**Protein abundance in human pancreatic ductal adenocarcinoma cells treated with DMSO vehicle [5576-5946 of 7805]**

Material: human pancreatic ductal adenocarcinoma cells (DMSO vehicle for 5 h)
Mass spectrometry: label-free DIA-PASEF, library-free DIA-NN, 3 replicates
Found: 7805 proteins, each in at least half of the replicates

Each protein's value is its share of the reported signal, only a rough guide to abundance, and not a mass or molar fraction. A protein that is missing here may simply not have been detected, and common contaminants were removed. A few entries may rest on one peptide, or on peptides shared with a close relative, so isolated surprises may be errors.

rank	gene name	accession	name	abundance (ppm)
5576	RABGAP1L	Q5R372	Rab GTPase-activating protein 1-like	9.3
5577	PWWP3A	Q2TAK8	PWWP domain-containing DNA repair factor 3A	9.2
5578	IFT52	Q9Y366	Intraflagellar transport protein 52 homolog	9.2
5579	FPGT	O14772	Fucose-1-phosphate guanylyltransferase	9.2
5580	VWA5A	O00534	von Willebrand factor A domain-containing protein 5A	9.2
5581	NKTR	P30414	NK-tumor recognition protein	9.2
5582	ATRAID	Q6UW56	All-trans retinoic acid-induced differentiation factor	9.2
5583	SLC46A1	Q96NT5	Proton-coupled folate transporter	9.2
5584	GCC1	Q96CN9	GRIP and coiled-coil domain-containing protein 1	9.2
5585	PAGR1	Q9BTK6	PAXIP1-associated glutamate-rich protein 1	9.2
5586	TOM1	O60784	Target of Myb1 membrane trafficking protein	9.2
5587	POMT2	Q9UKY4	Protein O-mannosyl-transferase 2	9.2
5588	NCAPH2	Q6IBW4	Condensin-2 complex subunit H2	9.2
5589	NUDT2	P50583	Bis(5'-nucleosyl)-tetraphosphatase [asymmetrical]	9.2
5590	RIPK4	P57078	Receptor-interacting serine/threonine-protein kinase 4	9.2
5591	DHRS1	Q96LJ7	Dehydrogenase/reductase SDR family member 1	9.2
5592	TCF3	P15923	Transcription factor E2-alpha	9.2
5593	ARL6IP1	Q15041	ADP-ribosylation factor-like protein 6-interacting protein 1	9.2
5594	RNF126	Q9BV68	E3 ubiquitin-protein ligase RNF126	9.2
5595	ETV3	P41162	ETS translocation variant 3	9.2
5596	PAXIP1	Q6ZW49	PAX-interacting protein 1	9.2
5597	DAPK3	O43293	Death-associated protein kinase 3	9.1
5598	MTRF1	O75570	Peptide chain release factor 1, mitochondrial	9.1
5599	GSKIP	Q9P0R6	GSK3B-interacting protein	9.1
5600	PHF12	Q96QT6	PHD finger protein 12	9.1
5601	ZNF106	Q9H2Y7	Zinc finger protein 106	9.1
5602	PEX16	Q9Y5Y5	Peroxisomal membrane protein PEX16	9.1
5603	FIRRM	Q9NSG2	FIGNL1-interacting regulator of recombination and mitosis	9.1
5604	TFE3	P19532	Transcription factor E3	9.1
5605	INPP4A	Q96PE3	Inositol polyphosphate-4-phosphatase type I A	9.1
5606	ZSWIM8	A7E2V4	Zinc finger SWIM domain-containing protein 8	9.1
5607	ETV6	P41212	Transcription factor ETV6	9.1
5608	PIKFYVE	Q9Y2I7	1-phosphatidylinositol 3-phosphate 5-kinase	9.1
5609	ADGRG1	Q9Y653	Adhesion G-protein coupled receptor G1	9.1
5610	ZNF592	Q92610	Zinc finger protein 592	9.1
5611	INTS12	Q96CB8	Integrator complex subunit 12	9.1
5612	MANBA	O00462	Beta-mannosidase	9.1
5613	ACE	P12821	Angiotensin-converting enzyme	9.1
5614	FOXJ2	Q9P0K8	Forkhead box protein J2	9.1
5615	OAS3	Q9Y6K5	2'-5'-oligoadenylate synthase 3	9.1
5616	VPS50	Q96JG6	Syndetin	9.1
5617	LIPT1	Q9Y234	Lipoyl amidotransferase LIPT1, mitochondrial	9.1
5618	LRRC7	Q96NW7	Leucine-rich repeat-containing protein 7	9.1
5619	LRRC45	Q96CN5	Leucine-rich repeat-containing protein 45	9.1
5620	SP3	Q02447	Transcription factor Sp3	9.1
5621	AGGF1	Q8N302	Angiogenic factor with G patch and FHA domains 1	9.1
5622	IL17RA	Q96F46	Interleukin-17 receptor A	9.1
5623	DFFB	O76075	DNA fragmentation factor subunit beta	9.1
5624	VPS37B	Q9H9H4	Vacuolar protein sorting-associated protein 37B	9.1
5625	MAPKAP1	Q9BPZ7	Target of rapamycin complex 2 subunit MAPKAP1	9
5626	NPHP3	Q7Z494	Nephrocystin-3	9
5627	GPS2	Q13227	G protein pathway suppressor 2	9
5628	FBXL19	Q6PCT2	F-box/LRR-repeat protein 19	9
5629	KHNYN	O15037	Protein KHNYN	9
5630	DBNDD1	Q9H9R9	Dysbindin domain-containing protein 1	9
5631	NUBPL	Q8TB37	Iron-sulfur cluster transfer protein NUBPL	9
5632	GATAD1	Q8WUU5	GATA zinc finger domain-containing protein 1	9
5633	FAM241B	Q96D05	Protein FAM241B	9
5634	NOTCH2	Q04721	Neurogenic locus notch homolog protein 2	9
5635	ZNF385A	Q96PM9	Zinc finger protein 385A	9
5636	CBLL1	Q75N03	E3 ubiquitin-protein ligase Hakai	9
5637	WARS2	Q9UGM6	Tryptophan--tRNA ligase, mitochondrial	9
5638	RGS19	P49795	Regulator of G-protein signaling 19	9
5639	TRIM38	O00635	E3 ubiquitin-protein ligase TRIM38	9
5640	FBXL17	Q9UF56	F-box/LRR-repeat protein 17	9
5641	SOX9	P48436	Transcription factor SOX-9	9
5642	MUS81	Q96NY9	Structure-specific endonuclease subunit MUS81	9
5643	PTPRS	Q13332	Receptor-type tyrosine-protein phosphatase S	9
5644	CDC42SE2	Q9NRR3	CDC42 small effector protein 2	9
5645	TBC1D17	Q9HA65	TBC1 domain family member 17	9
5646	GATC	O43716	Glutamyl-tRNA(Gln) amidotransferase subunit C, mitochondrial	9
5647	WAC	Q9BTA9	WW domain-containing adapter protein with coiled-coil	9
5648	NFRKB	Q6P4R8	Nuclear factor related to kappa-B-binding protein	9
5649	FHIP2B	Q86V87	FHF complex subunit HOOK-interacting protein 2B	8.9
5650	NDUFA6	P56556	NADH dehydrogenase [ubiquinone] 1 alpha subcomplex subunit 6	8.9
5651	CENPN	Q96H22	Centromere protein N	8.9
5652	CRTC2	Q53ET0	CREB-regulated transcription coactivator 2	8.9
5653	SLC25A35	Q3KQZ1	Solute carrier family 25 member 35	8.9
5654	SHCBP1	Q8NEM2	SHC SH2 domain-binding protein 1	8.9
5655	FGD1	P98174	FYVE, RhoGEF and PH domain-containing protein 1	8.9
5656	PHLDB2	Q86SQ0	Pleckstrin homology-like domain family B member 2	8.9
5657	VPS39	Q96JC1	Vam6/Vps39-like protein	8.9
5658	PLEKHG2	Q9H7P9	Pleckstrin homology domain-containing family G member 2	8.9
5659	LPIN2	Q92539	Phosphatidate phosphatase LPIN2	8.9
5660	HGFAC	Q04756	Hepatocyte growth factor activator serine protease	8.9
5661	TOGARAM1	Q9Y4F4	TOG array regulator of axonemal microtubules protein 1	8.9
5662	GSTT1	P30711	Glutathione S-transferase theta-1	8.9
5663	RAVER2	Q9HCJ3	Ribonucleoprotein PTB-binding 2	8.9
5664	VPS33B	Q9H267	Vacuolar protein sorting-associated protein 33B	8.9
5665	SYDE1	Q6ZW31	Rho GTPase-activating protein SYDE1	8.9
5666	FZR1	Q9UM11	Fizzy-related protein homolog	8.9
5667	ASPM	Q8IZT6	Abnormal spindle-like microcephaly-associated protein	8.9
5668	Mgu	P10746	Uroporphyrinogen-III synthase	8.9
5669	ZDHHC18	Q9NUE0	Palmitoyltransferase ZDHHC18	8.9
5670	BSDC1	Q9NW68	BSD domain-containing protein 1	8.9
5671	WASH3P/WASH2P	C4AMC7	Putative WAS protein family homolog 3	8.8
5672	STX17	P56962	Syntaxin-17	8.8
5673	RMI2	Q96E14	RecQ-mediated genome instability protein 2	8.8
5674	C2orf72	A6NCS6	Uncharacterized protein C2orf72	8.8
5675	PLPP3	O14495	Phospholipid phosphatase 3	8.8
5676	B3GNTL1	Q67FW5	Queuosine-tRNA galactosyltransferase	8.8
5677	DES	P17661	Desmin	8.8
5678	HEMK2	Q9Y5N5	Methyltransferase HEMK2	8.8
5679	TMEM268	Q5VZI3	Transmembrane protein 268	8.8
5680	RAD17	O75943	Cell cycle checkpoint protein RAD17	8.8
5681	LOXL2	Q9Y4K0	Lysyl oxidase homolog 2	8.8
5682	PRR14	Q9BWN1	Proline-rich protein 14	8.8
5683	MAP4K4	O95819	Mitogen-activated protein kinase kinase kinase kinase 4	8.8
5684	MOB2	Q70IA6	MOB kinase activator 2	8.8
5685	HMGCR	P04035	3-hydroxy-3-methylglutaryl-coenzyme A reductase	8.8
5686	CCND1	P24385	G1/S-specific cyclin-D1	8.8
5687	C1orf174	Q8IYL3	UPF0688 protein C1orf174	8.8
5688	CRTC1	Q6UUV9	CREB-regulated transcription coactivator 1	8.8
5689	SLC26A2	P50443	Sulfate transporter	8.8
5690	ZEB1	P37275	Zinc finger E-box-binding homeobox 1	8.8
5691	RIPOR1	Q6ZS17	Rho family-interacting cell polarization regulator 1	8.7
5692	TAF8	Q7Z7C8	Transcription initiation factor TFIID subunit 8	8.7
5693	CARD19	Q96LW7	Caspase recruitment domain-containing protein 19	8.7
5694	LARP6	Q9BRS8	La-related protein 6	8.7
5695	ATP8B2	P98198	Phospholipid-transporting ATPase ID	8.7
5696	TAPT1	Q6NXT6	Transmembrane anterior posterior transformation protein 1 homolog	8.7
5697	DBR1	Q9UK59	Lariat debranching enzyme	8.7
5698	DGUOK	Q16854	Deoxyguanosine kinase, mitochondrial	8.7
5699	MBIP	Q9NS73	MAP3K12-binding inhibitory protein 1	8.7
5700	KANSL1	Q7Z3B3	KAT8 regulatory NSL complex subunit 1	8.7
5701	SSH1	Q8WYL5	Protein phosphatase Slingshot homolog 1	8.7
5702	PPFIBP2	Q8ND30	Liprin-beta-2	8.7
5703	CASP10	Q92851	Caspase-10	8.7
5704	TEAD1	P28347	Transcriptional enhancer factor TEF-1	8.7
5705	PTPN3	P26045	Tyrosine-protein phosphatase non-receptor type 3	8.7
5706	STK38	Q15208	Serine/threonine-protein kinase 38	8.7
5707	CBX4	O00257	E3 SUMO-protein ligase CBX4	8.7
5708	PHC2	Q8IXK0	Polyhomeotic-like protein 2	8.7
5709	GATM	P50440	Glycine amidinotransferase, mitochondrial	8.6
5710	NRSN2	Q9GZP1	Neurensin-2	8.6
5711	ING2	Q9H160	Inhibitor of growth protein 2	8.6
5712	COMMD7	Q86VX2	COMM domain-containing protein 7	8.6
5713	ARAP3	Q8WWN8	Arf-GAP with Rho-GAP domain, ANK repeat and PH domain-containing protein 3	8.6
5714	FER	P16591	Tyrosine-protein kinase Fer	8.6
5715	MAPK12	P53778	Mitogen-activated protein kinase 12	8.6
5716	CEP78	Q5JTW2	Centrosomal protein of 78 kDa	8.6
5717	SLC22A5	O76082	Organic cation/carnitine transporter 2	8.6
5718	HSD17B8	Q92506	(3R)-3-hydroxyacyl-CoA dehydrogenase	8.6
5719	LAMA5	O15230	Laminin subunit alpha-5	8.6
5720	MBLAC1	A4D2B0	Metallo-beta-lactamase domain-containing protein 1	8.6
5721	PHLPP2	Q6ZVD8	PH domain leucine-rich repeat-containing protein phosphatase 2	8.6
5722	MAFF	Q9ULX9	Transcription factor MafF	8.6
5723	TMEM59	Q9BXS4	Transmembrane protein 59	8.6
5724	ATOX1	O00244	Copper transport protein ATOX1	8.6
5725	SH3TC2	Q8TF17	SH3 domain and tetratricopeptide repeat-containing protein 2	8.6
5726	CCNDBP1	O95273	Cyclin-D1-binding protein 1	8.6
5727	CSRP2	Q16527	Cysteine and glycine-rich protein 2	8.6
5728	CROCC	Q5TZA2	Rootletin	8.6
5729	XPR1	Q9UBH6	Solute carrier family 53 member 1	8.6
5730	CCNB2	O95067	G2/mitotic-specific cyclin-B2	8.6
5731	SFXN5	Q8TD22	Sideroflexin-5	8.6
5732	VPS8	Q8N3P4	Vacuolar protein sorting-associated protein 8 homolog	8.6
5733	IFT81	Q8WYA0	Intraflagellar transport protein 81 homolog	8.6
5734	AFG1L	Q8WV93	AFG1-like ATPase	8.6
5735	POLR2L	P62875	DNA-directed RNA polymerases I, II, and III subunit RPABC5	8.6
5736	DPH7	Q9BTV6	Diphthine methyltransferase	8.6
5737	ANAPC16	Q96DE5	Anaphase-promoting complex subunit 16	8.6
5738	BAG1	Q99933	BAG family molecular chaperone regulator 1	8.6
5739	CCN1	O00622	CCN family member 1	8.6
5740	NIBAN1	Q9BZQ8	Protein Niban 1	8.6
5741	CDC45	O75419	Cell division control protein 45 homolog	8.6
5742	TRAPPC8	Q9Y2L5	Trafficking protein particle complex subunit 8	8.6
5743	PRSS23	O95084	Serine protease 23	8.5
5744	GALC	P54803	Galactocerebrosidase	8.5
5745	POP5	Q969H6	Ribonuclease P/MRP protein subunit POP5	8.5
5746	PNKD	Q8N490	Probable thioesterase PNKD	8.5
5747	SCNM1	Q9BWG6	Sodium channel modifier 1	8.5
5748	CUEDC1	Q9NWM3	CUE domain-containing protein 1	8.5
5749	TAF1	P21675	Transcription initiation factor TFIID subunit 1	8.5
5750	KCNN1	Q92952	Small conductance calcium-activated potassium channel protein 1	8.5
5751	MNAT1	P51948	CDK-activating kinase assembly factor MAT1	8.5
5752	PDCD7	Q8N8D1	Programmed cell death protein 7	8.5
5753	TFAP4	Q01664	Transcription factor AP-4	8.5
5754	CD99L2	Q8TCZ2	CD99 antigen-like protein 2	8.5
5755	GMEB1	Q9Y692	Glucocorticoid modulatory element-binding protein 1	8.5
5756	UBE2B	P63146	Ubiquitin-conjugating enzyme E2 B	8.5
5757	MIS12	Q9H081	Protein MIS12 homolog	8.5
5758	CABIN1	Q9Y6J0	Calcineurin-binding protein cabin-1	8.5
5759	HDAC4	P56524	Histone deacetylase 4	8.5
5760	PHF21A	Q96BD5	PHD finger protein 21A	8.5
5761	MAN2A2	P49641	Alpha-mannosidase 2x	8.5
5762	DMXL1	Q9Y485	DmX-like protein 1	8.4
5763	ADCY3	O60266	Adenylate cyclase type 3	8.4
5764	DOC2A	Q14183	Double C2-like domain-containing protein alpha	8.4
5765	CHML	P26374	Rab proteins geranylgeranyltransferase component A 2	8.4
5766	SAP30	O75446	Histone deacetylase complex subunit SAP30	8.4
5767	CHIC2	Q9UKJ5	Cysteine-rich hydrophobic domain-containing protein 2	8.4
5768	HGSNAT	Q68CP4	Heparan-alpha-glucosaminide N-acetyltransferase	8.4
5769	STK17A	Q9UEE5	Serine/threonine-protein kinase 17A	8.4
5770	INPP5K	Q9BT40	Inositol polyphosphate 5-phosphatase K	8.4
5771	MSL3	Q8N5Y2	MSL complex subunit 3	8.4
5772	PKN3	Q6P5Z2	Serine/threonine-protein kinase N3	8.4
5773	LYRM9	A8MSI8	LYR motif-containing protein 9	8.4
5774	SLC9A8	Q9Y2E8	Sodium/hydrogen exchanger 8	8.4
5775	TMEM94	Q12767	Transmembrane protein 94	8.4
5776	SLC16A2	P36021	Monocarboxylate transporter 8	8.4
5777	COL1A1	P02452	Collagen alpha-1(I) chain	8.4
5778	TEF	Q10587	Thyrotroph embryonic factor	8.4
5779	SZRD1	Q7Z422	SUZ RNA-binding domain-containing	8.4
5780	TXNRD3	Q86VQ6	Thioredoxin reductase 3	8.4
5781	RBPJ	Q06330	Recombining binding protein suppressor of hairless	8.4
5782	OFD1	O75665	Centriole and centriolar satellite protein OFD1	8.4
5783	BCKDK	O14874	Branched-chain alpha-ketoacid dehydrogenase kinase	8.4
5784	CLTCL1	P53675	Clathrin heavy chain 2	8.4
5785	ABCA3	Q99758	Phospholipid-transporting ATPase ABCA3	8.4
5786	ING5	Q8WYH8	Inhibitor of growth protein 5	8.4
5787	DMAC2L	Q99766	ATP synthase subunit s, mitochondrial	8.3
5788	RTN3	O95197	Reticulon-3	8.3
5789	CLK3	P49761	Dual specificity protein kinase CLK3	8.3
5790	STBD1	O95210	Starch-binding domain-containing protein 1	8.3
5791	C1GALT1C1	Q96EU7	C1GALT1-specific chaperone 1	8.3
5792	DAB2IP	Q5VWQ8	Disabled homolog 2-interacting protein	8.3
5793	TAPBPL	Q9BX59	Tapasin-related protein	8.3
5794	BCL9	O00512	B-cell CLL/lymphoma 9 protein	8.3
5795	PHLDB1	Q86UU1	Pleckstrin homology-like domain family B member 1	8.3
5796	FANCB	Q8NB91	Fanconi anemia group B protein	8.3
5797	USP1	O94782	Ubiquitin carboxyl-terminal hydrolase 1	8.3
5798	BRSK2	Q8IWQ3	Serine/threonine-protein kinase BRSK2	8.3
5799	DCP2	Q8IU60	m7GpppN-mRNA hydrolase	8.3
5800	LRRC14	Q15048	Leucine-rich repeat-containing protein 14	8.3
5801	SBF1	O95248	Myotubularin-related protein 5	8.2
5802	YIPF3	Q9GZM5	Protein YIPF3	8.2
5803	CASTOR2	A6NHX0	Cytosolic arginine sensor for mTORC1 subunit 2	8.2
5804	CHD6	Q8TD26	Chromodomain-helicase-DNA-binding protein 6	8.2
5805	WRAP73	Q9P2S5	WD repeat-containing protein WRAP73	8.2
5806	GRB10	Q13322	Growth factor receptor-bound protein 10	8.2
5807	OSMR	Q99650	Oncostatin-M-specific receptor subunit beta	8.2
5808	TRAM1	Q15629	Translocating chain-associated membrane protein 1	8.2
5809	SMG6	Q86US8	Telomerase-binding protein EST1A	8.2
5810	POMT1	Q9Y6A1	Protein O-mannosyl-transferase 1	8.2
5811	CAMKK2	Q96RR4	Calcium/calmodulin-dependent protein kinase kinase 2	8.2
5812	TRPT1	Q86TN4	tRNA 2'-phosphotransferase 1	8.2
5813	SLC6A6	P31641	Sodium- and chloride-dependent taurine transporter	8.2
5814	MTMR3	Q13615	Phosphatidylinositol-3,5-bisphosphate 3-phosphatase MTMR3	8.2
5815	CAMSAP3	Q9P1Y5	Calmodulin-regulated spectrin-associated protein 3	8.2
5816	POLR3D	P05423	DNA-directed RNA polymerase III subunit RPC4	8.2
5817	SNAPC2	Q13487	snRNA-activating protein complex subunit 2	8.2
5818	CTIF	O43310	CBP80/20-dependent translation initiation factor	8.2
5819	POGLUT2	Q6UW63	Protein O-glucosyltransferase 2	8.1
5820	DNAJB4	Q9UDY4	DnaJ homolog subfamily B member 4	8.1
5821	CFAP36	Q96G28	Cilia- and flagella-associated protein 36	8.1
5822	ZSCAN25	Q6NSZ9	Zinc finger and SCAN domain-containing protein 25	8.1
5823	NGRN	Q9NPE2	Neugrin	8.1
5824	CEMIP2	Q9UHN6	Cell surface hyaluronidase CEMIP2	8.1
5825	ARHGEF18	Q6ZSZ5	Rho guanine nucleotide exchange factor 18	8.1
5826	PUS7L	Q9H0K6	Pseudouridylate synthase PUS7L	8.1
5827	TMUB2	Q71RG4	Transmembrane and ubiquitin-like domain-containing protein 2	8.1
5828	PPP3R1	P63098	Calcineurin subunit B type 1	8.1
5829	AP1S2	P56377	AP-1 complex subunit sigma-2	8.1
5830	BIRC2	Q13490	Baculoviral IAP repeat-containing protein 2	8.1
5831	SIX4	Q9UIU6	Homeobox protein SIX4	8.1
5832	DCAF10	Q5QP82	DDB1- and CUL4-associated factor 10	8.1
5833	IFT56	A0AVF1	Intraflagellar transport protein 56	8.1
5834	MED18	Q9BUE0	Mediator of RNA polymerase II transcription subunit 18	8.1
5835	KEAP1	Q14145	Kelch-like ECH-associated protein 1	8
5836	C2orf69	Q8N8R5	Mitochondrial protein C2orf69	8
5837	SIKE1	Q9BRV8	Suppressor of IKBKE 1	8
5838	SNAPC4	Q5SXM2	snRNA-activating protein complex subunit 4	8
5839	NEBL	O76041	Nebulette	8
5840	TFDP1	Q14186	Transcription factor Dp-1	8
5841	MAP3K1	Q13233	Mitogen-activated protein kinase kinase kinase 1	8
5842	CENPU	Q71F23	Centromere protein U	8
5843	ICE2	Q659A1	Little elongation complex subunit 2	8
5844	BCORL1	Q5H9F3	BCL-6 corepressor-like protein 1	8
5845	ARHGEF17	Q96PE2	Rho guanine nucleotide exchange factor 17	8
5846	PCGF6	Q9BYE7	Polycomb group RING finger protein 6	8
5847	KANSL3	Q9P2N6	KAT8 regulatory NSL complex subunit 3	8
5848	STX2	P32856	Syntaxin-2	8
5849	VTI1A	Q96AJ9	Vesicle transport through interaction with t-SNAREs homolog 1A	8
5850	ZNF112	Q9UJU3	Zinc finger protein 112	8
5851	PRKD3	O94806	Serine/threonine-protein kinase D3	8
5852	AURKAIP1	Q9NWT8	Small ribosomal subunit protein mS38	8
5853	SKIL	P12757	Ski-like protein	8
5854	C11orf54	Q9H0W9	Ester hydrolase C11orf54	8
5855	ZNF48	Q96MX3	Zinc finger protein 48	8
5856	SUGCT	Q9HAC7	Succinyl-CoA:glutarate CoA-transferase	8
5857	ASAP2	O43150	Arf-GAP with SH3 domain, ANK repeat and PH domain-containing protein 2	8
5858	ARHGAP23	Q9P227	Rho GTPase-activating protein 23	8
5859	RAPGEF1	Q13905	Rap guanine nucleotide exchange factor 1	8
5860	CAMK2B	Q13554	Calcium/calmodulin-dependent protein kinase type II subunit beta	8
5861	FAM234B	A2RU67	Protein FAM234B	8
5862	SPCS1	Q9Y6A9	Signal peptidase complex subunit 1	7.9
5863	WWP2	O00308	NEDD4-like E3 ubiquitin-protein ligase WWP2	7.9
5864	TAF1A	Q15573	TATA box-binding protein-associated factor RNA polymerase I subunit A	7.9
5865	MOB3A	Q96BX8	MOB kinase activator 3A	7.9
5866	DTNBP1	Q96EV8	Dysbindin	7.9
5867	MED20	Q9H944	Mediator of RNA polymerase II transcription subunit 20	7.9
5868	RNF138	Q8WVD3	E3 ubiquitin-protein ligase RNF138	7.9
5869	C12orf57	Q99622	Protein C10	7.9
5870	RHBDD2	Q6NTF9	Rhomboid domain-containing protein 2	7.9
5871	GALT	P07902	Galactose-1-phosphate uridylyltransferase	7.9
5872	KDM4A	O75164	Lysine-specific demethylase 4A	7.9
5873	WDR62	O43379	WD repeat-containing protein 62	7.9
5874	GSE1	Q14687	Genetic suppressor element 1	7.9
5875	SEC22A	Q96IW7	Vesicle-trafficking protein SEC22a	7.9
5876	CASC3	O15234	Protein CASC3	7.9
5877	WWTR1	Q9GZV5	WW domain-containing transcription regulator protein 1	7.9
5878	RALGAPA2	Q2PPJ7	Ral GTPase-activating protein subunit alpha-2	7.9
5879	DGLUCY	Q7Z3D6	D-glutamate cyclase, mitochondrial	7.9
5880	BCL9L	Q86UU0	B-cell CLL/lymphoma 9-like protein	7.9
5881	CHM	P24386	Rab proteins geranylgeranyltransferase component A 1	7.9
5882	C2CD2	Q9Y426	C2 domain-containing protein 2	7.8
5883	RICTOR	Q6R327	Rapamycin-insensitive companion of mTOR	7.8
5884	ABHD6	Q9BV23	Monoacylglycerol lipase ABHD6	7.8
5885	ANKRD11	Q6UB99	Ankyrin repeat domain-containing protein 11	7.8
5886	MMRN2	Q9H8L6	Multimerin-2	7.8
5887	SUV39H1	O43463	Histone-lysine N-methyltransferase SUV39H1	7.8
5888	TBC1D7	Q9P0N9	TBC1 domain family member 7	7.8
5889	ESPL1	Q14674	Separin	7.8
5890	NDUFAF6	Q330K2	NADH dehydrogenase (ubiquinone) complex I, assembly factor 6	7.8
5891	NEPRO	Q6NW34	Nucleolus and neural progenitor protein	7.8
5892	B4GALT7	Q9UBV7	Beta-1,4-galactosyltransferase 7	7.8
5893	LYRM4	Q9HD34	LYR motif-containing protein 4	7.8
5894	NKIRAS2	Q9NYR9	NF-kappa-B inhibitor-interacting Ras-like protein 2	7.8
5895	CCNYL1	Q8N7R7	Cyclin-Y-like protein 1	7.8
5896	PDLIM2	Q96JY6	PDZ and LIM domain protein 2	7.8
5897	GLCE	O94923	D-glucuronyl C5-epimerase	7.8
5898	SELENOH	Q8IZQ5	Selenoprotein H	7.8
5899	TIMM8A	O60220	Mitochondrial import inner membrane translocase subunit Tim8 A	7.8
5900	ARMH3	Q5T2E6	Armadillo-like helical domain-containing protein 3	7.8
5901	DNAJC16	Q9Y2G8	DnaJ homolog subfamily C member 16	7.8
5902	TTF2	Q9UNY4	Transcription termination factor 2	7.8
5903	POLE2	P56282	DNA polymerase epsilon subunit 2	7.8
5904	TOB2	Q14106	Protein Tob2	7.8
5905	TTC39C	Q8N584	Tetratricopeptide repeat protein 39C	7.8
5906	DUSP7	Q16829	Dual specificity protein phosphatase 7	7.8
5907	UPRT	Q96BW1	Uracil phosphoribosyltransferase homolog	7.8
5908	MSI1	O43347	RNA-binding protein Musashi homolog 1	7.8
5909	BCL3	P20749	B-cell lymphoma 3 protein	7.8
5910	PAWR	Q96IZ0	PRKC apoptosis WT1 regulator protein	7.8
5911	METTL14	Q9HCE5	N(6)-adenosine-methyltransferase non-catalytic subunit METTL14	7.8
5912	AHCYL2	Q96HN2	Adenosylhomocysteinase 3	7.8
5913	MRPL52	Q86TS9	Large ribosomal subunit protein mL52	7.8
5914	NDUFB7	P17568	NADH dehydrogenase [ubiquinone] 1 beta subcomplex subunit 7	7.8
5915	SORT1	Q99523	Sortilin	7.8
5916	DOT1L	Q8TEK3	Histone-lysine N-methyltransferase, H3 lysine-79 specific	7.8
5917	SEC14L1	Q92503	SEC14-like protein 1	7.8
5918	MAU2	Q9Y6X3	MAU2 chromatid cohesion factor homolog	7.8
5919	ANKRD52	Q8NB46	Serine/threonine-protein phosphatase 6 regulatory ankyrin repeat subunit C	7.7
5920	KMT2D	O14686	Histone-lysine N-methyltransferase 2D	7.7
5921	USP38	Q8NB14	Ubiquitin carboxyl-terminal hydrolase 38	7.7
5922	RDH10	Q8IZV5	Retinol dehydrogenase 10	7.7
5923	ALG14	Q96F25	UDP-N-acetylglucosamine transferase subunit ALG14	7.7
5924	MACO1	Q8N5G2	Macoilin	7.7
5925	C15orf61	A6NNL5	Uncharacterized protein C15orf61	7.7
5926	ING1	Q9UK53	Inhibitor of growth protein 1	7.7
5927	OGFRL1	Q5TC84	Opioid growth factor receptor-like protein 1	7.7
5928	DDX59	Q5T1V6	Probable ATP-dependent RNA helicase DDX59	7.7
5929	RGP1	Q92546	RAB6A-GEF complex partner protein 2	7.7
5930	DTWD2	Q8NBA8	tRNA-uridine aminocarboxypropyltransferase 2	7.7
5931	MTF2	Q9Y483	Metal-response element-binding transcription factor 2	7.7
5932	SLC25A19	Q9HC21	Mitochondrial thiamine pyrophosphate carrier	7.7
5933	MPV17L	Q2QL34	Mpv17-like protein	7.7
5934	ZKSCAN8	Q15776	Zinc finger protein with KRAB and SCAN domains 8	7.7
5935	RXRA	P19793	Retinoic acid receptor RXR-alpha	7.7
5936	TCEA2	Q15560	Transcription elongation factor A protein 2	7.7
5937	IBTK	Q9P2D0	Inhibitor of Bruton tyrosine kinase	7.7
5938	NRDE2	Q9H7Z3	Nuclear exosome regulator NRDE2	7.6
5939	ZNF724	A8MTY0	Zinc finger protein 724	7.6
5940	VEZF1	Q14119	Vascular endothelial zinc finger 1	7.6
5941	WIPF3	A6NGB9	WAS/WASL-interacting protein family member 3	7.6
5942	ADCK5	Q3MIX3	Uncharacterized aarF domain-containing protein kinase 5	7.6
5943	TMEM67	Q5HYA8	Meckelin	7.6
5944	WBP4	O75554	WW domain-binding protein 4	7.6
5945	RREB1	Q92766	Ras-responsive element-binding protein 1	7.6
5946	KAT14	Q9H8E8	Cysteine-rich protein 2-binding protein	7.6